== CA4, Carbonic anhydrase 4 in Homo sapiens ==

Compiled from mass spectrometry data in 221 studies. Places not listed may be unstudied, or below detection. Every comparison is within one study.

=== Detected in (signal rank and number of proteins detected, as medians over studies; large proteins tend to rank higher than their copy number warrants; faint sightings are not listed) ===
stool microbiome (microbial community with Homo sapiens); #110 of 720 (1 study)
CHLA-266 cells; #220 of 2700 (1 study)
medulloblastoma; #530 of 8200 (1 study)
D283 Med cells; #590 of 9600 (1 study)
medulloblastoma tumor; #550 of 8300 (1 study)
seminal plasma; #180 of 780 (1 study)
cerebellum; #450 of 3700 (5 studies, 310 to 750)
thoracic aorta; #630 of 6800 (1 study)
sperm; #390 of 2600 (9 studies, middle half 320 to 450)
feces; #190 of 610 (1 study)
semen; #280 of 1300 (2 studies, 230 to 330)
lens; #240 of 880 (2 studies, 110 to 370)
saliva (microbial community with Homo sapiens); #300 of 1400 (1 study)
Huh7 cells (Homo sapiens with Severe acute respiratory syndrome coronavirus 2); #570 of 4200 (1 study)
stool; #170 of 370 (1 study)
feces (microbial community with Homo sapiens); #120 of 180 (3 studies, 87 to 400)
blood neutrophils; #540 of 3500 (10 studies, middle half 370 to 560)
neutrophils; #570 of 3100 (4 studies, 280 to 780)
temporal cortex; #850 of 4800 (2 studies, 720 to 970)
heart left ventricle; #1000 of 6800 (2 studies)
induced hepatocytes; #980 of 5900 (1 study)
alveoli; #500 of 1400 (1 study)
blood serum; #510 of 1300 (1 study)
heart; #940 of 4200 (3 studies, 640 to 2600)
subcutaneous adipose tissue; #830 of 3100 (4 studies, 600 to 1200)
cerebellar cortex; #580 of 1500 (1 study)
cerebrospinal fluid; #520 of 1100 (10 studies, middle half 410 to 570)
left ventricle myocardium; #820 of 2800 (1 study)
lung; #920 of 3400 (7 studies, 200 to 4100)
left ventricle; #1100 of 5000 (5 studies, 1100 to 1600)
motor cortex; #900 of 3000 (1 study)
pancreatic duct-like organoids; #1200 of 5200 (2 studies)
sputum; #890 of 2600 (1 study)
prefrontal cortex; #1200 of 4900 (2 studies, 890 to 1600)
visceral adipose tissue; #880 of 2400 (2 studies, 580 to 1200)
municipal wastewater influent (microbial community with Homo sapiens); #1700 of 9000 (1 study)
myocardium; #990 of 2800 (1 study)
interventricular septum; #1400 of 5400 (1 study)
cerebral cortex; #1500 of 5500 (5 studies, 680 to 1600)
exocrine pancreas; #1600 of 5800 (2 studies, 1500 to 1700)
BT-549 cells; #1800 of 7000 (3 studies, 1800 to 4700)
gingival crevicular fluid (Homo sapiens with microbial community); #1100 of 2500 (1 study)
kidney tubules; #1600 of 5000 (1 study)
premotor cortex; #1400 of 3700 (1 study)
right atrium; #1700 of 5200 (2 studies, 1700 to 1800)
breast; #1700 of 5000 (2 studies, 1300 to 2100)
temporal lobe; #1500 of 3800 (1 study)
exocrine pancreas parenchyma; #1900 of 5900 (1 study)
left atrium; #1800 of 5300 (1 study)
frontal cortex; #1500 of 3700 (5 studies, 930 to 2300)
thyroid; #1100 of 2100 (2 studies, 1000 to 1200)
uterine fluid; #1200 of 2400 (1 study)
urine; #1200 of 2200 (3 studies, 1000 to 1800)
alveolar type 2 epithelial cells; #1300 of 2600 (1 study)
hippocampus; #1600 of 4100 (2 studies, 1300 to 1900)
colon mucosa; #1600 of 4200 (3 studies, 1600 to 2700)
intestinal organoid monolayers (Homo sapiens with microbial community); #2000 of 6300 (1 study)
skeletal muscle fibers; #1100 of 1800 (3 studies, 560 to 1100)
kidney cortex; #1800 of 4600 (2 studies, 1400 to 2200)
occipital artery; #1700 of 4200 (1 study)
bronchoalveolar lavage fluid; #1800 of 4600 (1 study)
pancreas; #1400 of 2600 (5 studies, 630 to 1800)
hepatic progenitor cells; #1600 of 3400 (1 study)
colon; #1900 of 4800 (3 studies, 1000 to 2600)
colon goblet cells; #2300 of 6800 (1 study)
meninges; #1400 of 2400 (1 study)
soleus muscle; #1900 of 4700 (2 studies, 1600 to 2200)
Huh7 cells (Homo sapiens with MERS coronavirus); #2300 of 6900 (1 study)
vertebra; #2100 of 5700 (1 study)
white matter; #2100 of 5200 (2 studies, 1900 to 2300)
skeletal muscle; #1600 of 3000 (7 studies, 930 to 3300)
rectal cancer; #1900 of 4000 (1 study)
dorsolateral prefrontal cortex; #1600 of 2800 (1 study)
skull bone marrow; #2000 of 4300 (1 study)
low-density neutrophils; #1700 of 3100 (1 study)
Purkinje cells; #1800 of 3400 (1 study)
hepatocyte-like cells; #1800 of 3300 (1 study)
brain; #2300 of 5100 (3 studies, 1100 to 3400)
kidney; #1800 of 3200 (7 studies, 1300 to 2600)
blood; #1900 of 3400 (1 study)
pelvis; #2400 of 5400 (1 study)
pancreatic islets; #2500 of 5800 (2 studies, 1200 to 3800)
cerebral organoids; #2800 of 6900 (2 studies, 1100 to 4600)
temporal artery; #2200 of 4200 (1 study)
kidney tubulointerstitium; #2800 of 6800 (1 study)
muscle-tendon tissue; #1900 of 3000 (1 study)
Huh7 cells (Homo sapiens with SARS coronavirus); #2800 of 6500 (1 study)
skull; #2300 of 4200 (2 studies, 2200 to 2400)
granulosa cells; #2300 of 4000 (2 studies, 1800 to 2700)
colorectal tumor; #3700 of 10000 (1 study)
entorhinal cortex; #2700 of 4800 (1 study)
thyroid gland; #2500 of 4100 (2 studies, 2300 to 2800)
brainstem; #2600 of 4000 (1 study)
high-grade glioma; #2800 of 4600 (1 study)
perirhinal cortex; #3100 of 4900 (1 study)
iPSC-derived neurons; #3900 of 7500 (2 studies, 2400 to 5400)
hESC-derived organoids; #3800 of 7200 (1 study)
craniopharyngioma; #3400 of 5300 (1 study)
vertebra bone marrow; #3500 of 5400 (1 study)
lung tumor; #3400 of 5300 (2 studies, 2400 to 4400)
synovial membrane; #3900 of 7000 (1 study)
stem cell-derived islets; #3200 of 4700 (1 study)
dentate gyrus; #3300 of 4900 (1 study)
pelvis bone marrow; #3600 of 5500 (1 study)
colon organoids; #4500 of 7500 (1 study)
iPSC-derived retinal pigment epithelium; #4500 of 7600 (1 study)
pancreatic tumor; #5400 of 8200 (2 studies, 5100 to 5700)

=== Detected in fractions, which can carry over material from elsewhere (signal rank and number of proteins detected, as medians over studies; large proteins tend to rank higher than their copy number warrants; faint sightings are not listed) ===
cerebral cortex, microvessels; #170 of 6100 (1 study)
lens, urea-insoluble fraction; #48 of 400 (1 study)
angular gyrus, sarkosyl-insoluble fraction; #280 of 7500 (1 study)
brain microvessels, microvessels; #140 of 1600 (1 study)
lung, insoluble fraction; #140 of 1400 (1 study)
white matter, extracellular vesicles; #300 of 3500 (1 study)
prefrontal cortex, large extracellular vesicles; #180 of 1100 (1 study)
stromal vascular fraction, extracellular vesicles; #120 of 390 (1 study)
urine, extracellular vesicles; #240 of 1500 (7 studies, 140 to 510)
adipocytes, extracellular vesicles; #230 of 920 (1 study)
lung, soluble fraction; #400 of 2300 (1 study)
cerebrospinal fluid, bead-enriched fraction; #360 of 1500 (1 study)
saliva, extracellular vesicles; #320 of 1100 (1 study)
lung, extracellular vesicles; #460 of 1800 (1 study)
amniotic fluid, extracellular vesicles; #720 of 4100 (2 studies, 320 to 1100)
cerebral cortex, synaptoneurosomes; #830 of 5400 (1 study)

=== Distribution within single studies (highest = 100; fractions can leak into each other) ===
Kupffer cells 100
CAL-33 cells 100, SK-N-AS cells 78, HEK293T cells 51, Jurkat cells 33
stromal vascular fraction 100, white adipose tissue 46, adipocytes 7
HuH-6 cells 100
Huh-6 cells 100

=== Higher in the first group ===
large extracellular vesicles isolated from blood plasma of healthy adults | 7 days storage vs immediate processing, citrate tube | 5× (n=3)
human BT-549 breast cancer cells vs human MCF-10A breast epithelial cells | BT-549 triple-negative breast cancer cells vs non-tumorigenic MCF-10A cells | 9.5× (n=9)
human HDMB03 Group 3 medulloblastoma cells | SMARCA4 knockdown vs control | 2.1× (n=4)
induced hepatocytes differentiated from human iPSCs in culture vs human induced pluripotent stem cells | induced hepatocytes vs iPSCs, both control | 11× (n=5)
H9 human embryonic stem cells differentiating into induced neurons by NGN2 induction | day 1 vs day 0 of neuronal differentiation | 16× (n=2)
H9 human embryonic stem cells differentiating into induced neurons by NGN2 induction | day 2 vs day 0 of neuronal differentiation | 54× (n=2)
H9 human embryonic stem cells differentiating into induced neurons by NGN2 induction | day 4 vs day 0 of neuronal differentiation | 50× (n=2)
H9 human embryonic stem cells differentiating into induced neurons by NGN2 induction | day 6 vs day 0 of neuronal differentiation | 28× (n=2); this study has 3 more such comparisons
human H9 embryonic stem cell-derived induced neurons at day 20 of differentiation | ATG12 knockout vs wild type | 1.6× (n=4)
human iPSC-derived cells carrying doxycycline-inducible NGN2, cultured feeder-free | day 7 of neuronal induction vs undifferentiated iPSCs | quantified only in Day 7 neurons (n=3)
human iPSC-derived cells carrying doxycycline-inducible NGN2, cultured feeder-free | day 14 of neuronal induction vs undifferentiated iPSCs | quantified only in Day 14 neurons (n=3)
human KOLF2.1J iPSCs differentiated into neurons in culture | day 3 of neuronal differentiation vs undifferentiated iPSCs | 4.6× (n=5)
human KOLF2.1J iPSCs differentiated into neurons in culture | day 7 of neuronal differentiation vs undifferentiated iPSCs | 8.1× (n=5)
human KOLF2.1J iPSCs differentiated into neurons in culture | day 10 of neuronal differentiation vs undifferentiated iPSCs | 3.6× (n=5)
human KOLF2.1J iPSCs differentiated into neurons in culture | day 14 of neuronal differentiation vs undifferentiated iPSCs | 3.2× (n=5)
human KOLF2.1J iPSCs differentiated into neurons in culture | day 21 of neuronal differentiation vs undifferentiated iPSCs | 2.8× (n=5)
human NGN3-inducible iPSC-derived neurons (NGN3m line) differentiated in culture | day 5 vs day 3 of doxycycline-induced NGN3 differentiation | quantified only in Day 5 (n=3)
human Ff-I01 iPSCs differentiated into hepatocyte-like cells in 2D culture | day 9 of differentiation vs day 0 iPSCs | 3.5× (n=3)
human Ff-I01 iPSCs differentiated into hepatocyte-like cells in 2D culture | day 11 of differentiation vs day 0 iPSCs | 44× (n=3)
human Ff-I01 iPSCs differentiated into hepatocyte-like cells in 2D culture | day 13 of differentiation vs day 0 iPSCs | 130× (n=3)
human Ff-I01 iPSCs differentiated into hepatocyte-like cells in 2D culture | day 17 of differentiation vs day 0 iPSCs | 65× (n=2)
human Ff-I01 iPSCs differentiated into hepatocyte-like cells in 2D culture | day 21 of differentiation vs day 0 iPSCs | 4.5× (n=3)
pancreatic cells differentiated in vitro from human embryonic stem cell line HUES8 | day 59 duct-like organoids vs day 13 pancreatic progenitors | 7.5× (n=3)
sonicate fluid from arthroplasty components removed at revision surgery from people | periprosthetic joint infection vs non-infectious arthroplasty failure | 6.7× (n=24)

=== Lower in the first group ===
extracellular vesicles isolated from human amniotic fluid | term vs second trimester gestation | 1.8× (n=6)
surgically resected breast tissue from patients with triple-negative breast cancer | triple-negative breast tumor vs matched adjacent non-tumor tissue | 7.2× (n=9)
brain microvessels isolated from post-mortem human cortex | development group (neonates and infants) vs children and adults | 2× (n=10)
extracellular vesicles isolated from the interstitium of human colon tissue | colon tumour vs non-tumour mucosa | 7.1× (n=10)
colon tissue from colorectal cancer patients | colorectal cancer tumor vs adjacent normal tissue | 4.3× (n=45)
microdissected parenchymal regions of pancreas from pancreatic ductal adenocarcinoma patients | neoplastic parenchyma vs histologically healthy acinar parenchyma | 6.3× (n=9)
hepatic progenitor cells (day 9 of differentiation) derived from human embryonic stem cells | HNF4A DNA-binding domain deletion vs wild type, at day 9 | quantified only in Day 9 WT (n=4)
immature hepatocytes (day 16 of differentiation) derived from human embryonic stem cells | HNF4A DNA-binding domain deletion vs wild type, at day 16 | quantified only in Day 16 WT (n=4)
human Huh7 hepatoma cells | MERS-CoV infection (24 h) vs mock | 1.3× (n=3)
left ventricular myocardial tissue of human adults | aortic valve stenosis vs mitral valve regurgitation | 2× (n=17)
lung tissue biopsies from adult patients | idiopathic pulmonary fibrosis vs control | 2.5× (n=11)
lung tissue of non-small cell lung cancer patients | lung tumor vs normal tumor-adjacent tissue | 12× (n=25)
insoluble ECM fraction of human lung tissue | idiopathic pulmonary fibrosis vs non-ILD control | 65× (n=5)
soluble protein fraction of human lung tissue | idiopathic pulmonary fibrosis vs non-ILD control | 27× (n=5)
decellularized lung scaffolds (pre-existing proteins) repopulated with healthy primary human lung fibroblasts | idiopathic pulmonary fibrosis scaffold vs healthy scaffold | quantified only in healthy scaffold (n=12)
human MDA-MB-231 breast cancer cells vs human MCF-10A breast epithelial cells | MDA-MB-231 triple-negative breast cancer cells vs non-tumorigenic MCF-10A cells | 2.4× (n=9)
formalin-fixed paraffin-embedded pancreas tissue from people | pancreatic ductal adenocarcinoma vs normal | quantified only in normal (n=9)
in vitro differentiated human SGBS adipocytes | rosiglitazone vs DMSO (8 days) | 1.8× (n=3)
in vitro differentiated human SGBS adipocytes | 10 µM TBBPA vs DMSO (8 days) | 2.2× (n=4)
in vitro differentiated human SGBS adipocytes | 10 µM TCBPA vs DMSO (8 days) | 2.8× (n=4)
in vitro differentiated human SGBS adipocytes | 10 µM TCBPS vs DMSO (8 days) | 2.1× (n=4)
laser-microdissected grey matter of temporal cortex from human post-mortem brain | semantic dementia vs non-demented controls | 1.7× (n=22)

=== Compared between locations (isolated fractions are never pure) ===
Homo sapiens | primary adipocytes vs stromal vascular fraction | 14× lower (n=7)
extracellular vesicles isolated by density gradient from postmortem brain tissue of individuals with Alzheimer's disease | density fraction 4 (endo-lysosomal-enriched EVs) vs fraction 1 (plasma membrane-enriched EVs) | 5× lower (n=8)
extracellular vesicles isolated by density gradient from postmortem brain tissue of individuals with Alzheimer's disease | density fraction 7 (mitochondria-enriched EVs) vs fraction 4 (endo-lysosomal-enriched EVs) | 1.9× lower (n=8)
extracellular vesicles isolated by density gradient from postmortem brain tissue of individuals with Alzheimer's disease | density fraction 8 vs fraction 1 | 5× lower (n=5)
cortical brain tissue of healthy adult humans | isolated cerebral vessels vs bulk cortical tissue | 15× higher (n=4)
laser-capture microdissected formalin-fixed lung tissue from humans | epithelium overlying fibroblastic foci vs IPF alveoli | 8.6× lower (n=11)
laser-capture microdissected formalin-fixed lung tissue from humans | fibroblastic foci vs IPF alveoli | quantified only in IPF alveoli (n=12)
Homo sapiens | low-density vs normal-density neutrophils, both from G-CSF-treated donors | 7.5× lower (n=6)
Homo sapiens | low-density vs normal-density neutrophils, both after surgery | 4.2× lower (n=4)
laser-microdissected formalin-fixed paraffin-embedded lung sections from people with idiopathic pulmonary fibrosis | blood vessels vs alveoli | 2.4× higher (n=3)
Homo sapiens | islets vs exocrine tissue, non-pregnant | 3.6× lower (n=6)
Homo sapiens prefrontal cortex | large EVs vs small EVs, both from non-demented controls | 2.8× higher (n=3, technical repeats)
Homo sapiens | whole adipose tissue vs stromal vascular fraction | 2.1× lower (n=7)